Title: SLC38A10 – Solute carrier family 38 member 10, Homo sapiens (entries 1 to 226 of 453)

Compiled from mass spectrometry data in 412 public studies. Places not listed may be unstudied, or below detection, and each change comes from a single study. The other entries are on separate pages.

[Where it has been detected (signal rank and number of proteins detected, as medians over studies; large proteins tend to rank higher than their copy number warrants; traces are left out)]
NCI-H292 cells | no. 720 of 6000 (1 study)
sweat | no. 310 of 920 (2 studies, 300 to 320)
bronchoalveolar lavage fluid | no. 490 of 2000 (1 study)
SK-MEL-28 cells | no. 1200 of 11000 (1 study)
TEX cells | no. 990 of 6800 (1 study)
MRC-5 cells | no. 940 of 5900 (1 study)
pancreatic neuroendocrine neoplasm | no. 1100 of 7000 (1 study)
proximal tubular epithelial cells | no. 1200 of 6400 (1 study)
blood plasma | no. 430 of 840 (1 study)
iPSC-derived cardioids | no. 1000 of 4600 (1 study)
MRC-5 cells (Homo sapiens with Simian adenovirus Y25 with Severe acute respiratory syndrome coronavirus 2) | no. 1200 of 5900 (1 study)
ARPE-19 cells | no. 1400 of 8300 (1 study)
tear fluid | no. 820 of 2400 (3 studies, 500 to 940)
tear fluid and conjunctival cells | no. 560 of 1100 (1 study)
mesangial cells | no. 1500 of 6800 (1 study)
bone marrow plasma cells | no. 1200 of 4400 (2 studies, 520 to 1900)
MEL202 R625G-DEG cells | no. 1700 of 7900 (1 study)
cerebrospinal fluid | no. 650 of 1200 (6 studies, 270 to 930)
valve interstitial cells | no. 1700 of 7600 (1 study)
skin fibroblasts | no. 1500 of 5700 (3 studies, 1400 to 3700)
fibroblasts (Homo sapiens with Murine respirovirus) | no. 1700 of 7300 (1 study)
BT-20 cells | no. 1900 of 8100 (1 study)
synovial membrane | no. 1700 of 7000 (1 study)
1BR3-hTERT cells | no. 1900 of 7400 (1 study)
RERF-LC-KJ cells | no. 1300 of 3300 (1 study)
urine | no. 1100 of 2200 (3 studies, 690 to 1400)
testis | no. 1700 of 5700 (1 study)
KBM-7 cells | no. 2000 of 7500 (1 study)
pancreatic stroma | no. 1700 of 5300 (1 study)
pleura | no. 1800 of 5500 (1 study)
iPSC-derived astrocytes | no. 2000 of 6800 (4 studies, 1900 to 4400)
N/TERT-1 keratinocytes | no. 2100 of 6900 (1 study)
MCF7 and T47D cells | no. 2100 of 7400 (1 study)
kidney tubular epithelial cells | no. 2400 of 9200 (1 study)
liver spheroids | no. 2000 of 5900 (1 study)
foreskin fibroblasts | no. 2200 of 7200 (1 study)
lentoid bodies | no. 2400 of 8700 (1 study)
amniotic fluid | no. 1100 of 1800 (1 study)
NCI-H1568 cells | no. 2300 of 7200 (1 study)
dermal fibroblasts | no. 2100 of 5800 (5 studies, 1200 to 3400)
Huh7 cells (Homo sapiens with MERS coronavirus) | no. 2300 of 6900 (1 study)
HFFF-TERT fibroblasts (Homo sapiens with Human betaherpesvirus 5) | no. 2300 of 7000 (2 studies)
soleus muscle | no. 2100 of 5800 (1 study)
monocyte-derived macrophages | no. 2200 of 6300 (2 studies, 820 to 3700)
hTERT RPE-1 cells | no. 2400 of 7100 (3 studies, 2000 to 5700)
hepatocytes | no. 2100 of 5200 (2 studies, 2000 to 2200)
OCI-AML2 cells | no. 2000 of 4400 (2 studies, 1400 to 2500)
HL-60 cells | no. 2200 of 5700 (1 study)
K029A cells | no. 2400 of 6600 (1 study)
neutrophils | no. 1500 of 2500 (1 study)
ERα-CALUX cells | no. 2100 of 4700 (1 study)
exocrine pancreas parenchyma | no. 2300 of 5900 (1 study)
midbrain organoids | no. 2400 of 6300 (1 study)
granulosa cells | no. 2100 of 4600 (3 studies, 1700 to 2600)
iPSC-derived astrocytes (Homo sapiens with JC polyomavirus) | no. 2700 of 7600 (1 study)
tumor | no. 2500 of 6200 (1 study)
fibroblasts (Homo sapiens with Human betaherpesvirus 5) | no. 2600 of 6900 (1 study)
OCI-Ly1 cells | no. 2800 of 7900 (1 study)
SaOS-2 cells | no. 2600 of 7000 (1 study)
retinal pigment epithelium | no. 2700 of 7100 (1 study)
HFFF2 cells | no. 2600 of 6700 (1 study)
hepatic stellate cells | no. 2600 of 6400 (1 study)
U251 cells | no. 2400 of 5400 (1 study)
Mono-Mac-6 cells | no. 2500 of 6000 (1 study)
ML-2 cells | no. 2500 of 5800 (1 study)
MM.1S cells | no. 2600 of 6400 (4 studies, 2200 to 4200)
iPSC-derived neural cells | no. 3000 of 8300 (1 study)
DKFZ-BT66 cells | no. 2500 of 5700 (1 study)
ovarian clear cell carcinoma cells | no. 2600 of 6100 (1 study)
HFFF-TERT fibroblasts (Homo sapiens with human cytomegalovirus) | no. 2900 of 7300 (1 study)
SW480 cells | no. 3000 of 7900 (5 studies, 1700 to 5900)
RC-K8 cells | no. 3000 of 7800 (1 study)
fibroblasts | no. 2900 of 7300 (3 studies, 1600 to 4100)
KM12 cells | no. 2800 of 6700 (1 study)
iPSC-derived macrophages | no. 3300 of 9100 (1 study)
Kasumi-1 cells | no. 2500 of 5200 (2 studies, 2400 to 2600)
SCC13 cells | no. 2300 of 4400 (1 study)
glioblastoma stem cells | no. 2000 of 3400 (1 study)
metastatic pancreatic ductal adenocarcinoma tumor | no. 3000 of 7000 (1 study)
JJN-3 cells | no. 3300 of 8400 (1 study)
subcutaneous adipose tissue | no. 2500 of 4800 (2 studies, 2100 to 2800)
breast tumor | no. 2600 of 5400 (2 studies, 2200 to 3000)
H441 cells | no. 3100 of 7600 (3 studies, 1200 to 3500)
MD55A3 cells | no. 3100 of 7700 (1 study)
pancreatic islets | no. 2500 of 4700 (3 studies, 980 to 2600)
SNU-423 cells | no. 2900 of 6600 (1 study)
iPSC-derived myoblasts | no. 2700 of 5700 (1 study)
hepatocyte-like cells | no. 2100 of 3300 (1 study)
cholangiocytes | no. 3100 of 7500 (1 study)
OCI-AML5 cells | no. 2800 of 5900 (1 study)
cervical squamous cell carcinoma cells | no. 2900 of 6300 (1 study)
DKFZ-BT40 cells | no. 2800 of 5600 (1 study)
MV4-11 cells | no. 3000 of 6700 (5 studies, 1600 to 5400)
placental villi | no. 2100 of 3200 (1 study)
skeletal muscle | no. 2600 of 5100 (1 study)
induced hepatocytes | no. 2800 of 5900 (1 study)
Hep3B2.1-7 cells | no. 3000 of 6600 (1 study)
nasal mucosa | no. 2300 of 4000 (1 study)
HaCaT cells (Homo sapiens with Human alphaherpesvirus 1) | no. 3000 of 6600 (1 study)
THP-1 cells | no. 2900 of 6100 (7 studies, 1200 to 4100)
synovial fibroblasts | no. 3000 of 6000 (1 study)
Huh7 cells (Homo sapiens with SARS coronavirus) | no. 3100 of 6500 (1 study)
skeletal muscle fibers | no. 2200 of 3200 (1 study)
MM6 cells | no. 3000 of 5900 (1 study)
hepatic progenitor cells | no. 2200 of 3400 (1 study)
HFF-1 cells (Homo sapiens with Human betaherpesvirus 5) | no. 2800 of 5100 (1 study)
OCI-AML3 cells | no. 2600 of 4500 (2 studies, 1900 to 3300)
PANC-1 cells | no. 3300 of 7200 (4 studies, 2300 to 5100)
Huh7 cells | no. 3400 of 7600 (7 studies, 2400 to 5100)
articular chondrocytes | no. 3300 of 7200 (1 study)
Huh7 cells (Homo sapiens with Severe acute respiratory syndrome coronavirus 2) | no. 3400 of 7600 (1 study)
NCI-H929 cells | no. 3600 of 8500 (1 study)
NB4 cells | no. 3000 of 6000 (1 study)
low-density neutrophils | no. 2200 of 3200 (1 study)
mammary xenograft tumor (Homo sapiens with Mus musculus) | no. 3600 of 8100 (1 study)
craniopharyngioma | no. 2900 of 5300 (1 study)
iPSC-derived endothelial cells | no. 3200 of 6700 (1 study)
dermal microvascular endothelial cells | no. 3200 of 6500 (1 study)
iPSC-derived neuronal cells | no. 3500 of 7600 (1 study)
A549 cells (Homo sapiens with Influenza A virus) | no. 3800 of 8800 (2 studies, 2700 to 4900)
U937 cells | no. 2800 of 4900 (3 studies, 2100 to 3500)
brain microvascular endothelial cells | no. 3100 of 5900 (2 studies, 2700 to 3500)
lung tumor | no. 3300 of 6600 (3 studies, 1700 to 3800)
HepG2 cells | no. 3500 of 7400 (14 studies, middle half 3100 to 4200)
blood outgrowth endothelial cells | no. 3700 of 8300 (1 study)
A549 cells | no. 3400 of 6900 (15 studies, middle half 2900 to 4300)
HCT116 cells | no. 3400 of 7000 (14 studies, middle half 3100 to 3800)
glioblastoma cells | no. 3800 of 8700 (2 studies, 3200 to 4500)
embryonic stem cells | no. 3900 of 9000 (3 studies, 3200 to 4800)
cultured breast cell line | no. 3500 of 6900 (1 study)
liver sinusoidal endothelial cells | no. 3400 of 6800 (1 study)
HFF-1 cells | no. 3500 of 7200 (2 studies, 2600 to 4500)
colorectal cancer organoids | no. 3300 of 6200 (1 study)
cancer-associated fibroblasts | no. 3300 of 6400 (1 study)
cardiac endothelial cells | no. 3900 of 8400 (1 study)
MCF7 cells | no. 3800 of 8000 (6 studies, 2800 to 4500)
kidney endothelial cells | no. 3900 of 8500 (1 study)
HT-1080 cells | no. 3900 of 8500 (2 studies, 3200 to 4600)
HepAD38 cells | no. 2800 of 4400 (1 study)
NB1 cells | no. 3900 of 8300 (2 studies, 1400 to 6400)
lung | no. 4200 of 9800 (2 studies, 2900 to 5500)
WM239A cells | no. 3600 of 7200 (1 study)
SNU-387 cells | no. 3400 of 6300 (2 studies, 2600 to 4200)
LM2 cells | no. 3700 of 7400 (1 study)
bone marrow mesenchymal stromal cells | no. 3300 of 5800 (1 study)
1321N1 cells | no. 4500 of 11000 (1 study)
KMS-34 cells | no. 2900 of 4700 (1 study)
lung endothelial cells | no. 4000 of 8500 (1 study)
SH-SY5Y cells | no. 4000 of 8700 (7 studies, 3400 to 6100)
SW1990 cells | no. 3600 of 7000 (1 study)
HaCaT cells | no. 4000 of 8400 (3 studies, 3300 to 5700)
BT-549 cells | no. 3700 of 7200 (2 studies, 2800 to 4600)
GAMG cells | no. 3700 of 7400 (1 study)
exocrine pancreas | no. 3300 of 5800 (2 studies, 2900 to 3700)
THP-1 macrophages | no. 3200 of 5200 (2 studies, 2700 to 3700)
SKM-1 cells | no. 3400 of 6000 (1 study)
H4 cells | no. 3100 of 5100 (1 study)
liver | no. 3200 of 5300 (5 studies, 3100 to 4800)
NCI-H2030 cells | no. 3300 of 5600 (2 studies, 3200 to 3400)
GSC456 glioblastoma stem cells | no. 3700 of 7000 (1 study)
A-498 cells | no. 3800 of 7400 (1 study)
astrocytes (Homo sapiens with Severe acute respiratory syndrome coronavirus 2) | no. 3300 of 5600 (1 study)
iPSC-derived microglia | no. 3600 of 6500 (1 study)
embryoid bodies | no. 3800 of 7200 (1 study)
KYSE-270 cells | no. 4100 of 8300 (1 study)
hESC-derived organoids | no. 3800 of 7200 (1 study)
LNCaP cells | no. 3500 of 6000 (5 studies, 880 to 5400)
astrocytes | no. 3400 of 5600 (1 study)
SNU-C5 cells | no. 4000 of 8000 (1 study)
astrocytes (Homo sapiens with Human immunodeficiency virus 1 with Severe acute respiratory syndrome coronavirus 2) | no. 3400 of 5600 (1 study)
iPSC-derived neurons | no. 3900 of 7500 (2 studies, 3300 to 4600)
SNU-C5 cells (Homo sapiens with Escherichia coli) | no. 4400 of 9100 (1 study)
PLB-985 cells | no. 3500 of 5900 (1 study)
stem cell-derived islets | no. 3100 of 4700 (1 study)
brain endothelial cells | no. 4200 of 8500 (1 study)
PL-21 cells | no. 3500 of 5700 (1 study)
pancreas | no. 3600 of 6200 (1 study)
Flp-In T-REx 293 cells | no. 4200 of 8300 (1 study)
liver endothelial cells | no. 4300 of 8400 (1 study)
transplanted colon organoids | no. 3200 of 4700 (1 study)
LS180 cells | no. 4800 of 11000 (1 study)
AML cells | no. 3600 of 5800 (2 studies, 3300 to 3800)
T2 cells | no. 3200 of 4700 (1 study)
COR-L24 cells | no. 4300 of 8500 (1 study)
T47D cells | no. 3900 of 6900 (1 study)
colorectal tumor | no. 4700 of 10000 (1 study)
HUVEC | no. 4100 of 7500 (4 studies, 2400 to 5200)
MFM223 and MDA-MB-231 cells | no. 3900 of 6900 (1 study)
glioma stem cells | no. 4300 of 8500 (2 studies, 4200 to 4500)
cultured adipocytes | no. 3600 of 6000 (1 study)
sperm | no. 3900 of 6800 (2 studies, 3500 to 4300)
2-cell embryo | no. 3700 of 6100 (1 study)
RCC4 cells | no. 3800 of 6300 (1 study)
CD8+ CAR-T cells | no. 3800 of 6400 (1 study)
SU.86.86 cells | no. 4300 of 7900 (1 study)
DAOY cells | no. 4000 of 7000 (1 study)
HEK293 cells | no. 4200 of 7500 (7 studies, 2800 to 5300)
aortic endothelial cells | no. 4500 of 8600 (1 study)
U2OS cells | no. 4500 of 8700 (2 studies, 3200 to 5800)
peripheral blood mononuclear cells | no. 3800 of 6100 (2 studies, 3600 to 4000)
cerebral organoids | no. 4000 of 6800 (3 studies, 3100 to 4800)
MDA-MB-231 cells | no. 4200 of 7300 (8 studies, middle half 3300 to 4800)
gingival fibroblasts (Homo sapiens with Human alphaherpesvirus 1) | no. 3500 of 5200 (1 study)
blood neutrophils | no. 3500 of 5000 (1 study)
MOLM-13 cells | no. 3800 of 5800 (3 studies, 2500 to 5400)
NCI-H1975 cells | no. 4400 of 7900 (1 study)
EOL-1 cells | no. 3800 of 5900 (1 study)
prostate cancer organoids | no. 4200 of 7100 (1 study)
LS1034 cells | no. 4400 of 7900 (1 study)
endothelial colony forming cells | no. 4500 of 8300 (1 study)
colon goblet cells | no. 4100 of 6800 (1 study)
thoracic aorta | no. 4100 of 6800 (1 study)
TT cells | no. 4500 of 8100 (1 study)
D283 Med cells | no. 4900 of 9600 (1 study)
293T cells (Homo sapiens with Severe acute respiratory syndrome coronavirus 2) | no. 4400 of 7600 (1 study)
BJ-5ta cells | no. 4000 of 6400 (1 study)
OE33 cells | no. 3700 of 5500 (1 study)
293T cells | no. 4400 of 7600 (1 study)
A549-ACE2 cells | no. 4000 of 6300 (1 study)
jejunal enterocytes | no. 4000 of 6200 (1 study)
GP2d cells | no. 4200 of 6700 (1 study)
OV231 cells | no. 4300 of 7200 (1 study)
pancreatic tumor | no. 4700 of 8200 (2 studies, 4600 to 4700)
HFFF2 cells (Homo sapiens with Human betaherpesvirus 5) | no. 4200 of 6800 (1 study)
PEO1 cells | no. 4100 of 6300 (1 study)
pericytes | no. 4100 of 6500 (1 study)